## PS 16:1_18:0

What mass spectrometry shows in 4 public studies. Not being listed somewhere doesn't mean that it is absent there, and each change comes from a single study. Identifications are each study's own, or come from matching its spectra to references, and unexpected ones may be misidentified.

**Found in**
  tongue (Homo sapiens) — 1 study
  U2OS cells (Homo sapiens) — 1 study
  Hep3B cells (Homo sapiens) — 1 study
  white adipose tissue (Myotis lucifugus) — 1 study